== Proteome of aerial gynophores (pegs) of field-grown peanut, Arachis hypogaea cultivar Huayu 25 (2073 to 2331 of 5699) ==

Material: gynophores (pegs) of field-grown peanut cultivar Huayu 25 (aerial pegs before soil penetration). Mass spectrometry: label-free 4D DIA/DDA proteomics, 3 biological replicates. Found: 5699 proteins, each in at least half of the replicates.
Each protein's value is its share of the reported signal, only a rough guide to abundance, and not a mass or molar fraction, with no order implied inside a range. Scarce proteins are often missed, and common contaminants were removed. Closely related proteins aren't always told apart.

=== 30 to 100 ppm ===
• Ahy_A01g000149, SUN domain-containing protein
• Ahy_A01g000270, Protein kinase domain-containing protein
• Ahy_A01g000545, t-SNARE coiled-coil homology domain-containing protein
• Ahy_A01g000803, Peroxidase
• Ahy_A01g000860, DLH domain-containing protein
• Ahy_A01g001499, 4-coumarate--CoA ligase 1 isoform B(predicted)
• Ahy_A01g001543, Peroxidase
• Ahy_A01g002334, AAA domain-containing protein
• Ahy_A01g002694, Clp R domain-containing protein
• Ahy_A01g003267, Fumarate hydratase
• Ahy_A01g004117, TPT domain-containing protein
• Ahy_A01g004129, Serine/threonine-protein phosphatase 5
• Ahy_A01g004703, Alpha-1,3-mannosyl-glycoprotein 2-beta-N-acetylglucosaminyltransferase isoform A(predicted)
• Ahy_A01g004743, Peptidase_S9 domain-containing protein
• Ahy_A02g005312, 4-hydroxy-tetrahydrodipicolinate synthase
• Ahy_A02g005496, Transmembrane protein, putative(predicted)
• Ahy_A02g006405, 60S ribosomal protein L13a-4(predicted)
• Ahy_A02g006815, MOD2(predicted)
• Ahy_A02g008074, NAD(P)-bd_dom domain-containing protein
• Ahy_A02g008171, 5-oxoprolinase (Fragment)(predicted)
• Ahy_A02g009160, Ribosomal_S10 domain-containing protein
• Ahy_A02g009283, Protein BOLA4, chloroplastic/mitochondrial (Fragment)(predicted)
• Ahy_A02g009453, GOLD domain-containing protein
• Ahy_A02g009502, Phosphoglycerate mutase family protein(predicted)
• Ahy_A02g009604, Glycosyltransferase
• Ahy_A02g009999, 40S ribosomal protein S8
• Ahy_A03g010403, WD_REPEATS_REGION domain-containing protein
• Ahy_A03g010600, Annexin
• Ahy_A03g011350, Pro-apoptotic serine protease NMA111
• Ahy_A03g011517, Replication factor A1(predicted)
• Ahy_A03g011537, Auxin-repressed protein(predicted)
• Ahy_A03g011903, Aminotran_1_2 domain-containing protein
• Ahy_A03g012332, Fe2OG dioxygenase domain-containing protein
• Ahy_A03g013222, Galacturonokinase (Fragment)(predicted)
• Ahy_A03g013728, Tau class glutathione S-transferase(predicted)
• Ahy_A03g014561, Longin domain-containing protein
• Ahy_A03g014605, 30S ribosomal protein S20, chloroplastic isoform A(predicted)
• Ahy_A03g014999, Trafficking protein particle complex subunit(predicted)
• Ahy_A03g015151, Tr-type G domain-containing protein
• Ahy_A03g015315, Bifunctional epoxide hydrolase 2(predicted)
• Ahy_A03g015502, Calcium-transporting ATPase
• Ahy_A03g015733, Str_synth domain-containing protein
• Ahy_A03g016518, DBD_Tnp_Mut domain-containing protein
• Ahy_A03g016760, Ubiquitin-conjugating enzyme
• Ahy_A04g017222, 50S ribosomal protein L23, chloroplastic
• Ahy_A04g017253, Aldo_ket_red domain-containing protein
• Ahy_A04g017261, WD_REPEATS_REGION domain-containing protein
• Ahy_A04g017394, 60S ribosome subunit biogenesis protein NIP7 homolog
• Ahy_A04g017736, Thioredoxin domain-containing protein
• Ahy_A04g017795, PCI domain-containing protein
• Ahy_A04g018024, Carboxypeptidase
• Ahy_A04g019390, ATP synthase subunit a(predicted)
• Ahy_A04g019634, protein RETICULATA, chloroplastic(predicted)
• Ahy_A04g021130, Fumarylacetoacetase
• Ahy_A04g021199, Dihydrolipoyllysine-residue succinyltransferase
• Ahy_A04g021258, NEDD8-activating enzyme E1 catalytic subunit
• Ahy_A04g021276, Peptidase A1 domain-containing protein
• Ahy_A04g021378, Small GTP-binding domain containing protein(predicted)
• Ahy_A04g021624, Cysteine proteinase inhibitor
• Ahy_A04g021635, t-SNARE coiled-coil homology domain-containing protein
• Ahy_A05g021726, Peroxin-5
• Ahy_A05g021832, Abscisic stress-ripening protein ASR(predicted)
• Ahy_A05g021996, Remorin(predicted)
• Ahy_A05g022337, PPR containing plant protein(predicted)
• Ahy_A05g022481, 3-oxo-delta(4,5)-steroid 5-beta-reductase-like protein(predicted)
• Ahy_A05g022602, Protein argonaute 1 isoform B(predicted)
• Ahy_A05g023637, Beta-glucosidase(predicted)
• Ahy_A05g024200, Putative leucine-rich repeat receptor-like protein kinase isoform A(predicted)
• Ahy_A05g025777, VDAC1.3(predicted)
• Ahy_A06g026085, TPR_REGION domain-containing protein
• Ahy_A06g026427, Tryptophan synthase
• Ahy_A06g027131, Nodal modulator 1(predicted)
• Ahy_A06g027358, AB hydrolase-1 domain-containing protein
• Ahy_A06g028183, AB hydrolase-1 domain-containing protein
• Ahy_A06g028546, Translin(predicted)
• Ahy_A06g028770, NAC-A/B domain-containing protein
• Ahy_A06g029426, 40S ribosomal protein S27
• Ahy_A06g029451, Aminopeptidase(predicted)
• Ahy_A06g029536, Seryl-tRNA synthetase
• Ahy_A06g029605, S-acyltransferase
• Ahy_A06g029802, AIG1-type G domain-containing protein
• Ahy_A06g030615, ER membrane protein complex subunit 4
• Ahy_A06g030702, Glycine cleavage system P protein
• Ahy_A07g030972, Cell division cycle protein 48-like isoform A(predicted)
• Ahy_A07g031740, Uroporphyrinogen decarboxylase
• Ahy_A07g032883, Glycosyltransferase
• Ahy_A07g032993, 60S ribosomal protein L9(predicted)
• Ahy_A07g034094, Pectinesterase
• Ahy_A07g034127, Importin N-terminal domain-containing protein
• Ahy_A07g035641, Endoplasmic reticulum-Golgi intermediate compartment protein 3(predicted)
• Ahy_A07g037332, Hydroxyphenylpyruvate reductase(predicted)
• Ahy_A08g037459, DEAD-box ATP-dependent RNA helicase 8(predicted)
• Ahy_A08g037523, Mannan endo-1,4-beta-mannosidase
• Ahy_A08g037784, cysteine protease XCP2-like precursor(predicted)
• Ahy_A08g037932, Polyadenylate-binding protein
• Ahy_A08g038253, N-acetyltransferase domain-containing protein
• Ahy_A08g039135, myosin-14 isoform X2(predicted)
• Ahy_A08g039572, DnaJ protein like(predicted)
• Ahy_A08g039645, Peroxisome biogenesis protein 22 isoform A(predicted)
• Ahy_A08g040166, Usp domain-containing protein(predicted)
• Ahy_A08g041056, Cation-transporting ATPase
• Ahy_A09g041696, Enoyl-CoA hydratase/delta3,5-delta2,4-dienoyl-CoA isomerase(predicted)
• Ahy_A09g041712, HABP4_PAI-RBP1 domain-containing protein
• Ahy_A09g041785, Nfu_N domain-containing protein
• Ahy_A09g041808, Dehydroascorbate reductase (Fragment)(predicted)
• Ahy_A09g042126, BRO1 domain-containing protein
• Ahy_A09g042415, CDGSH iron-sulfur domain-containing protein NEET
• Ahy_A09g042704, Coatomer subunit alpha
• Ahy_A09g042807, Nudix hydrolase domain-containing protein
• Ahy_A09g045151, unnamed product(predicted)
• Ahy_A09g045691, SAM domain-containing protein
• Ahy_A09g045820, 40S ribosomal protein S8
• Ahy_A09g045892, Non-hemolytic phospholipase C(predicted)
• Ahy_A09g046023, Putative ribosomal protein L37ae(predicted)
• Ahy_A09g046025, Acetylornithine transaminase
• Ahy_A09g046027, Transmembrane protein
• Ahy_A09g046483, golgin candidate 5(predicted)
• Ahy_A09g046523, S4 RNA-binding domain-containing protein
• Ahy_A09g046720, Protein-serine/threonine phosphatase
• Ahy_A10g047122, Superoxide dismutase
• Ahy_A10g047424, RNA-binding protein CP33, chloroplastic(predicted)
• Ahy_A10g048154, Tocopherol cyclase, chloroplastic isoform A(predicted)
• Ahy_A10g049600, BAG-associated GRAM protein 1 isoform A(predicted)
• Ahy_A10g050865, Costars domain-containing protein
• Ahy_A10g050952, Thioredoxin domain-containing protein
• Ahy_A10g051001, RING-type domain-containing protein
• Ahy_A10g051179, PMR5N domain-containing protein
• Ahy_B01g052515, SCP domain-containing protein
• Ahy_B01g053516, Light-harvesting complex-like protein 3 isotype 1, chloroplastic(predicted)
• Ahy_B01g053523, ATP-dependent Clp protease proteolytic subunit
• Ahy_B01g053834, Monocopper oxidase-like protein SKU5 isoform A(predicted)
• Ahy_B01g054087, 28 kDa ribonucleoprotein, chloroplastic(predicted)
• Ahy_B01g054119, programmed cell death protein 4(predicted)
• Ahy_B01g054965, Protein kinase domain-containing protein
• Ahy_B01g055019, Hydrolase_4 domain-containing protein
• Ahy_B01g055625, AB hydrolase-1 domain-containing protein
• Ahy_B01g055830, 60S ribosomal protein L27
• Ahy_B01g055900, TPT domain-containing protein
• Ahy_B01g056262, NADH dehydrogenase [ubiquinone] 1 beta subcomplex subunit 3-B(predicted)
• Ahy_B01g056306, protein FATTY ACID EXPORT 2, chloroplastic(predicted)
• Ahy_B01g056619, ABC transporter B family member 25(predicted)
• Ahy_B01g056636, Ras GTPase-activating protein-binding protein 1(predicted)
• Ahy_B02g059179, NAD(P)-bd_dom domain-containing protein
• Ahy_B02g061162, CBM20 domain-containing protein
• Ahy_B02g061606, MSP domain-containing protein
• Ahy_B03g061802, Sm domain-containing protein
• Ahy_B03g061819, Putative rubber elongation factor(predicted)
• Ahy_B03g061888, (S)-2-hydroxy-acid oxidase
• Ahy_B03g062457, microtubule-associated protein 70-2(predicted)
• Ahy_B03g062458, S5 DRBM domain-containing protein
• Ahy_B03g062644, AMP deaminase
• Ahy_B03g062803, Putative SOUL heme-binding protein(predicted)
• Ahy_B03g062882, Peptidase_M3 domain-containing protein
• Ahy_B03g063189, SHSP domain-containing protein
• Ahy_B03g063204, 40S ribosomal protein S6
• Ahy_B03g063602, Protein BOLA2(predicted)
• Ahy_B03g063750, Ultraviolet-B receptor UVR8 isoform B(predicted)
• Ahy_B03g063828, Protein kinase domain-containing protein
• Ahy_B03g064434, Sm domain-containing protein
• Ahy_B03g064874, 26S proteasome non-ATPase regulatory subunit 9 isoform A(predicted)
• Ahy_B03g065244, Beta-ketoacyl-[acyl-carrier-protein] synthase I
• Ahy_B03g066255, Protein REPRESSOR OF LRX1 1 isoform A(predicted)
• Ahy_B03g066265, Inositol-1-monophosphatase
• Ahy_B03g066936, NADH:ubiquinone reductase (non-electrogenic)
• Ahy_B03g066992, Aldedh domain-containing protein
• Ahy_B03g067091, C3H1-type domain-containing protein
• Ahy_B03g067423, Purple acid phosphatase
• Ahy_B03g067675, Putative aminotransferase y4uB(predicted)
• Ahy_B03g068108, AA_TRNA_LIGASE_II domain-containing protein(predicted)
• Ahy_B03g068186, Membrane-associated 30 kDa protein, chloroplastic(predicted)
• Ahy_B03g068299, polyadenylate-binding protein RBP47B'(predicted)
• Ahy_B03g068587, Cyclin-dependent kinases regulatory subunit
• Ahy_B04g069020, HpcH_HpaI domain-containing protein
• Ahy_B04g069046, Dolichyl-diphosphooligosaccharide--protein glycotransferase
• Ahy_B04g069224, DEAD-box ATP-dependent RNA helicase 37(predicted)
• Ahy_B04g070459, AAA domain-containing protein
• Ahy_B04g071744, 4-hydroxy-tetrahydrodipicolinate synthase
• Ahy_B04g071946, Malic enzyme
• Ahy_B04g072219, 50S ribosomal protein L5, chloroplastic
• Ahy_B04g072343, protein decapping 5-like(predicted)
• Ahy_B04g072812, Putative mitochondrial brown fat uncoupling protein(predicted)
• Ahy_B04g073586, Cytochrome c domain-containing protein
• Ahy_B04g073624, 60S ribosomal protein L7-4 isoform A(predicted)
• Ahy_B04g073640, dehydrogenase/reductase SDR family member 7 isoform X1(predicted)
• Ahy_B05g074508, Galactinol--sucrose galactosyltransferase (Fragment)(predicted)
• Ahy_B05g074517, Isocitrate dehydrogenase
• Ahy_B05g074906, Aldedh domain-containing protein
• Ahy_B05g075290, H15 domain-containing protein
• Ahy_B05g075634, Aldo_ket_red domain-containing protein
• Ahy_B05g076096, Protein kinase domain-containing protein
• Ahy_B05g076862, BSD domain-containing protein
• Ahy_B05g077121, Cytochrome b5 heme-binding domain-containing protein
• Ahy_B05g077509, Pyruvate kinase
• Ahy_B05g078827, Isoleucyl-tRNA synthetase
• Ahy_B05g079614, Glycosyltransferase(predicted)
• Ahy_B06g080764, Sex determination protein tasselseed-2(predicted)
• Ahy_B06g080848, WD_REPEATS_REGION domain-containing protein
• Ahy_B06g081144, Hydrolase_4 domain-containing protein
• Ahy_B06g081309, Serine/threonine-protein phosphatase
• Ahy_B06g081343, Single-stranded DNA-binding protein WHY2, mitochondrial isoform A(predicted)
• Ahy_B06g082336, V-type proton ATPase subunit G
• Ahy_B06g083543, NADH-ubiquinone oxidoreductase chain 5
• Ahy_B06g083950, Hydroxyisourate hydrolase isoform A(predicted)
• Ahy_B06g083996, Ribosomal_TL5_C domain-containing protein
• Ahy_B06g084695, YSL6(predicted)
• Ahy_B06g084787, Uridine kinase
• Ahy_B06g084845, PCI domain-containing protein
• Ahy_B06g084955, Sieve element occlusion m(predicted)
• Ahy_B06g085142, RGS1-HXK1-interacting protein 1(predicted)
• Ahy_B06g085171, Nsp1_C domain-containing protein
• Ahy_B07g088273, Vacuolar protein sorting-associated protein 29
• Ahy_B07g088947, Iso_dh domain-containing protein
• Ahy_B08g089769, Epimerase domain-containing protein
• Ahy_B08g089872, Annexin
• Ahy_B08g091408, PsbA (Fragment)(predicted)
• Ahy_B08g091874, NADH dehydrogenase [ubiquinone] 1 alpha subcomplex subunit
• Ahy_B08g091876, NADH dehydrogenase [ubiquinone] 1 alpha subcomplex subunit
• Ahy_B08g091930, Fe2OG dioxygenase domain-containing protein(predicted)
• Ahy_B08g092542, Protein-serine/threonine phosphatase
• Ahy_B08g092563, RING-type domain-containing protein
• Ahy_B08g093750, Protein DETOXIFICATION
• Ahy_B09g094493, U2 snRNP auxiliary factor large subunit
• Ahy_B09g094494, Polysacc_synt_4 domain-containing protein
• Ahy_B09g094609, Ubiquitin-like modifier-activating enzyme 5
• Ahy_B09g094773, N-terminal acetyltransferase A complex auxiliary subunit NAA15(predicted)
• Ahy_B09g094992, ABC transporter G family member
• Ahy_B09g095113, 60S ribosomal protein L27
• Ahy_B09g096424, Pentatricopeptide repeat-containing protein(predicted)
• Ahy_B09g096649, UPF0603 protein
• Ahy_B09g097916, serine decarboxylase 1(predicted)
• Ahy_B09g098848, Peptidyl-prolyl cis-trans isomerase
• Ahy_B09g099075, Rhomboid-like protein
• Ahy_B09g099273, Polyadenylate-binding protein
• Ahy_B09g099331, Polypyrimidine tract-binding protein like 3(predicted)
• Ahy_B09g099598, 2-oxoglutarate dehydrogenase
• Ahy_B09g099735, NADH dehydrogenase [ubiquinone] 1 beta subcomplex subunit 7
• Ahy_B09g099750, Protein transport protein Sec24-like At4g32640 family(predicted)
• Ahy_B09g099787, AMMECR1 domain-containing protein
• Ahy_B09g099971, Glycosyltransferase
• Ahy_B09g100196, ACI13-like protein(predicted)
• Ahy_B09g100252, 60S ribosomal protein L36
• Ahy_B10g100318, Pectin acetylesterase
• Ahy_B10g101147, Mg-protoporphyrin IX chelatase
• Ahy_B10g101277, (3R)-hydroxymyristoyl-[acyl-carrier-protein] dehydratase
• Ahy_B10g101403, Importin N-terminal domain-containing protein
• Ahy_B10g103347, Methylcrotonoyl-CoA carboxylase beta chain, mitochondrial isoform A(predicted)
• Ahy_B10g104025, Lactamase_B domain-containing protein
• Ahy_B10g104581, Clp R domain-containing protein
• Ahy_B10g105324, Alpha-mannosidase
• Ahy_B10g105894, Hydroxymethylglutaryl-CoA lyase
• Ahy_B10g106271, NAD(P)H dehydrogenase (quinone)
• Ahy_B10g106503, IU_nuc_hydro domain-containing protein
• Ahy_B10g106512, Tubulin alpha chain
• Ahy_Scaffold1g106888, WD_REPEATS_REGION domain-containing protein
• Ahy_Scaffold1g107458, Fn3_like domain-containing protein
• Ahy_Scaffold1g107513, CAAD domain-containing protein
• Ahy_Scaffold9g108577, Peptidase_S9 domain-containing protein
• fad2, Microsomal omega-6 fatty acid desaturase
• GATA, Glutamyl-tRNA(Gln) amidotransferase subunit A, chloroplastic/mitochondrial